## cct5, T-complex protein 1 subunit epsilon, Schizosaccharomyces pombe [Q9UTM4]

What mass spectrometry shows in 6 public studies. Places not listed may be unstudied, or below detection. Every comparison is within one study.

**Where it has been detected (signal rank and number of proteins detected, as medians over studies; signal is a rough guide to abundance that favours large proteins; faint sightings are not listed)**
* cultured cells | rank 420 of 1800 (4 studies, 360 to 600)

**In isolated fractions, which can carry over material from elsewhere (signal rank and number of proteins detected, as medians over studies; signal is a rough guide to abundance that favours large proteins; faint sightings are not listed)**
* cultured cells, culture medium | rank 350 of 2800 (1 study)

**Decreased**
* phosphate-free medium for 8 h vs before starvation [Schizosaccharomyces pombe whole-cell lysates]: 1.4×
* phosphate-free medium for 12 h vs before starvation [Schizosaccharomyces pombe whole-cell lysates]: 1.4×
* phosphate-free medium for 24 h vs before starvation [Schizosaccharomyces pombe whole-cell lysates]: 1.6×